Hippocampus proteome of juvenile female rhesus macaques (rows 1–231 of 5799)

Hippocampus was dissected from juvenile female rhesus macaques about 3 years old for a study of tissue aging. Proteins were identified and quantified label-free by data-independent acquisition.

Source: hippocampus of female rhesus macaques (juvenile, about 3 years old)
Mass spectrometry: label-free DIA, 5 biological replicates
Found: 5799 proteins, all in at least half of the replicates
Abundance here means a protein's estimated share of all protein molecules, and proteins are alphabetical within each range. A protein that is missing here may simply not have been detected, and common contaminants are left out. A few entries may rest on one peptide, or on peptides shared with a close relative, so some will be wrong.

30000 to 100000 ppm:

| gene or accession | protein name |
| --- | --- |
| A0A1D5Q9B4 |  |
| F7B0T9 |  |
| GFAP | Glial fibrillary acidic protein |
| PLP1 | Myelin proteolipid protein |
| TUBB1 | Tubulin beta chain |

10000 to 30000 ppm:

| id | description |
| --- | --- |
| A0A1D5Q7K7 |  |
| A0A1D5QYU3 |  |
| F7E840 |  |
| GAPDH | Glyceraldehyde-3-phosphate dehydrogenase |
| MBP | Myelin basic protein |

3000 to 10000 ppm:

| id | name |
| --- | --- |
| A0A1D5Q8M5 |  |
| A0A1D5QAJ7 |  |
| A0A1D5QW32 |  |
| ATP1A2 | Sodium/potassium-transporting ATPase subunit alpha |
| ATP1B1 | Sodium/potassium-transporting ATPase subunit beta |
| ATP5F1A | ATP synthase subunit alpha |
| ATP5F1B | ATP synthase subunit beta |
| BASP1 | Brain abundant membrane attached signal protein 1 |
| CAMK2A | calcium/calmodulin-dependent protein kinase |
| CFL1 | Cofilin 1 |
| CKB | Creatine kinase B-type |
| CNP | 2',3'-cyclic-nucleotide 3'-phosphodiesterase |
| EGK_14422 | Tubulin beta chain |
| ENO1 | phosphopyruvate hydratase |
| ENO2 | phosphopyruvate hydratase |
| F6QAX2 | Tubulin beta chain |
| F6YVQ2 |  |
| F7AP85 |  |
| F7BYT3 |  |
| F7EMX4 |  |
| F7HDP8 |  |
| GNAI2 | Guanine nucleotide-binding protein G(i) subunit alpha-2 |
| GNAO1 | Guanine nucleotide-binding protein G(o) subunit alpha |
| GNB2 | Guanine nucleotide-binding protein G(I)/G(S)/G(T) subunit beta-2 |
| H2BC10 | Histone H2B |
| HSP90AB1 | Heat shock protein 90 alpha family class B member 1 |
| HSPA8 | Heat shock cognate 71 kDa protein |
| LDHB | L-lactate dehydrogenase |
| LOC722929 | Tubulin beta chain |
| MDH1 | Malate dehydrogenase |
| MDH2 | Malate dehydrogenase |
| MOG | Myelin-oligodendrocyte glycoprotein |
| NEFL | Neurofilament light polypeptide |
| PKM2 | Pyruvate kinase |
| STXBP1 | Syntaxin-binding protein 1 |
| THY1 | Thy-1 membrane glycoprotein |
| TUBA4A | Tubulin alpha chain |
| TUBB4A | Tubulin beta chain |
| UCHL1 | Ubiquitin carboxyl-terminal hydrolase |
| YWHAG | 14-3-3 protein gamma |

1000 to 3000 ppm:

| gene or accession | protein name |
| --- | --- |
| A0A1D5Q7F7 |  |
| A0A1D5QBK7 |  |
| A0A1D5QMZ9 |  |
| A0A1D5QP80 |  |
| A0A1D5QPJ7 |  |
| A0A1D5QRV5 |  |
| A0A1D5R3S0 |  |
| A0A1D5R944 |  |
| A0A1D5RC92 |  |
| A0A1D5RDJ3 |  |
| ACO2 | Aconitate hydratase, mitochondrial |
| ACTA2 | Actin, cytoplasmic 1 |
| ARF1 | ADP-ribosylation factor |
| ARHGEF11 | Rho guanine nucleotide exchange factor 11 |
| ATP1A1 | Sodium/potassium-transporting ATPase subunit alpha |
| ATP5F1C | ATP synthase subunit gamma |
| ATP6 | ATP synthase subunit a |
| ATP6V0D1 | V-type proton ATPase subunit |
| ATP6V1B2 | Vacuolar proton pump subunit B |
| BCAN | Brevican core protein |
| CALM1 | EF-hand calcium-binding domain-containing protein 11 |
| CAMK2G | calcium/calmodulin-dependent protein kinase |
| CLTC | Clathrin heavy chain |
| CNTN1 | Contactin-1 |
| COX5A | Cytochrome c oxidase subunit 5A, mitochondrial |
| CRMP1 | Dihydropyrimidinase-related protein 1 |
| CS | Citrate synthase |
| CYCS | Cytochrome c |
| DONSON | ATP synthase peripheral stalk subunit OSCP, mitochondrial |
| EEF1A1 | Elongation factor 1-alpha |
| EGK_06583 | Hemoglobin epsilon chain |
| EGK_09087 | Actin, cytoplasmic 1 |
| EGK_09600 | Peptidyl-prolyl cis-trans isomerase |
| EGK_17651 | Pyruvate kinase |
| EGK_19750 | Prosaposin |
| ENO3 | Beta-enolase |
| F6SAK8 |  |
| F6SYJ3 |  |
| F6WHL1 |  |
| F7B4B7 |  |
| F7H3X5 |  |
| F7HCG4 |  |
| F7HI62 | Microtubule-associated proteins 1A/1B light chain 3B |
| FANCI | FA complementation group I |
| GDI1 | Rab GDP dissociation inhibitor |
| GDI2 | Rab GDP dissociation inhibitor |
| GLUL | Glutamine synthetase |
| GNB1 | Guanine nucleotide-binding protein G(I)/G(S)/G(T) subunit beta-1 |
| GOT1 | Aspartate aminotransferase |
| GOT2 | Aspartate aminotransferase |
| GPM6A | Neuronal membrane glycoprotein M6-a |
| GSTP1 | Glutathione S-transferase |
| HK1 | hexokinase |
| HPCA | Neuron-specific calcium-binding protein hippocalcin |
| HSPD1 | 60 kDa heat shock protein, mitochondrial |
| I2CYA0 |  |
| INA | Vimentin |
| LOC114669858 | Creatine kinase U-type, mitochondrial |
| LOC700393 | Actin, cytoplasmic 1 |
| LOC705178 | Cytochrome b-c1 complex subunit Rieske, mitochondrial |
| LOC710748 | Histone H3 |
| MAP2 | Microtubule-associated protein |
| MAPT | Microtubule-associated protein |
| MT-CO2 | Cytochrome c oxidase subunit 2 |
| NCAM1 | Neural cell adhesion molecule 1 |
| NCDN | Neurochondrin |
| NME2 | Nucleoside diphosphate kinase |
| PER1 | Period circadian regulator 1 |
| PFN1 | Profilin |
| PFN2 | Profilin |
| PGAM1 | Phosphoglycerate mutase |
| PGK1 | Phosphoglycerate kinase |
| PPP3CA | Serine/threonine-protein phosphatase |
| PRDX2 | Peroxiredoxin-2 |
| PRDX5 | Peroxiredoxin-5 |
| PRDX6 | Peroxiredoxin-6 |
| RAB15 | Ras-related protein Rab-15 |
| RAB33B | small monomeric GTPase |
| RAB3C | Ras-related protein Rab-3 |
| RAB3D | Ras-related protein Rab-3 |
| RAB6A | small monomeric GTPase |
| RAC1 | small monomeric GTPase |
| RPS27A | Ubiquitin-ribosomal protein eS31 fusion protein |
| SLC1A2 | Amino acid transporter |
| SLC1A3 | Amino acid transporter |
| SLC25A3 | Solute carrier family 25 member 3 |
| SLC25A4 | ADP/ATP translocase |
| SNCA | Alpha-synuclein |
| SNCB | Beta-synuclein |
| SOD1 | Superoxide dismutase [Cu-Zn] |
| SPTAN1 | Spectrin alpha chain, non-erythrocytic 1 |
| SPTBN1 | Spectrin beta chain |
| SYN1 | Synapsin-1 |
| SYN2 | Synapsin-2 |
| SYNGR1 | Synaptogyrin 1 |
| SYP | Synaptophysin |
| SYT1 | Synaptotagmin |
| TPI1 | Triosephosphate isomerase |
| TPPP | Tubulin polymerization-promoting protein |
| TUBB2B | Tubulin beta chain |
| UQCRC1 | Cytochrome b-c1 complex subunit 1, mitochondrial |
| VCAN | Versican core protein |
| VDAC2 | Non-selective voltage-gated ion channel VDAC2 |
| VDAC3 | Non-selective voltage-gated ion channel VDAC3 |
| YWHAB | 14-3-3 protein beta/alpha |
| YWHAE | 14-3-3 protein epsilon |

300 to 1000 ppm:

| id | name |
| --- | --- |
| A0A1D5Q5I8 |  |
| A0A1D5QBY1 |  |
| A0A1D5QCV8 |  |
| A0A1D5QFN7 |  |
| A0A1D5QGY4 |  |
| A0A1D5QJ49 |  |
| A0A1D5QP73 |  |
| A0A1D5QT60 |  |
| A0A1D5QW18 |  |
| A0A1D5R4U5 |  |
| A0A1D5R999 |  |
| A0A1D5RC32 |  |
| A0A1D5RD96 |  |
| ANXA6 | Annexin |
| ARPC4 | Actin-related protein 2/3 complex subunit 4 |
| ATP2B1 | Calcium-transporting ATPase |
| ATP5E | ATP synthase F1 subunit epsilon |
| ATP6V0A1 | V-type proton ATPase subunit a |
| ATP6V1A | V-type proton ATPase catalytic subunit A |
| BRD10 | Bromodomain containing 10 |
| CAPZA2 | F-actin-capping protein subunit alpha |
| CD22 | Myelin-associated glycoprotein |
| COX6B1 | Cytochrome c oxidase subunit 6B1 |
| COX6C | Cytochrome c oxidase subunit 6C |
| CPLX2 | Complexin-2 |
| CRYM | Ketimine reductase mu-crystallin |
| DNM3 | Dynamin-3 |
| EGK_00555 | ADP-ribosylhydrolase ARH3 |
| EGK_03076 | Xaa-Pro aminopeptidase 3 |
| EGK_09938 | Endophilin-A2 |
| EGK_13229 | Brain-specific antigen PCP-4 |
| EGK_14078 | Receptor-type tyrosine-protein phosphatase zeta |
| EGK_17426 | Microtubule associated protein 1A |
| F6TLV2 |  |
| F7EGP4 |  |
| F7G702 |  |
| FABP7 | Fatty acid binding protein 7 |
| FSCN1 | Fascin |
| GLUD1 | Glutamate dehydrogenase 1, mitochondrial |
| GPI | Glucose-6-phosphate isomerase |
| GPM6B | Glycoprotein M6B |
| HSPA1B | Heat shock 70 kDa protein 1A/1B |
| IDH2 | isocitrate dehydrogenase (NADP(+)) |
| LANCL1 | Glutathione S-transferase LANCL1 |
| MAL2 | Mal, T cell differentiation protein 2 |
| MAP1B | Microtubule-associated protein 1B |
| NARS2 | Asparaginyl-tRNA synthetase |
| NCAN | Neurocan core protein |
| NDUFA4 | Cytochrome c oxidase subunit NDUFA4 |
| NDUFS1 | NADH-ubiquinone oxidoreductase 75 kDa subunit, mitochondrial |
| NPTN | Neuroplastin |
| PPP2R1A | Protein phosphatase 2 scaffold subunit Aalpha |
| PRDX1 | Peroxiredoxin-1 |
| QDPR | Dihydropteridine reductase |
| RAB35 | Ras-related protein Rab-35 |
| RASAL2 | Ras GTPase-activating protein nGAP isoform 2 |
| RTN4 | Reticulon |
| SEPT7 | Septin |
| SEPT8 | Septin |
| SFN | 14-3-3 protein sigma |
| SIRPA | Tyrosine-protein phosphatase non-receptor type substrate 1 |
| SLC17A6 | Solute carrier family 17 member 6 |
| SLC25A6 | ADP/ATP translocase |
| SNAP25 | Multifunctional fusion protein |
| SNAP91 | Clathrin coat assembly protein AP180 |
| SOD2 | Superoxide dismutase [Mn], mitochondrial |
| STK11 | ATP synthase F(1) complex subunit delta, mitochondrial |
| TNR | Tenascin-R |
| TRAP1 | Heat shock protein 75 kDa, mitochondrial |
| TXN | Thioredoxin |
| UBE2N | E2 ubiquitin-conjugating enzyme |
| UQCRQ | Cytochrome b-c1 complex subunit 8 |
| VIM | Vimentin |
| VSNL1 | Visinin-like protein 1 |
| YWHAH | 14-3-3 protein eta |

Myelin proteins (PLP1, MBP, CNP, MOG) and GFAP rank among the most abundant proteins, reflecting the white matter and astrocytes that come with whole hippocampal tissue. Tubulins and neuronal proteins such as CAMK2A, UCHL1, STXBP1 and neurofilament light are also prominent.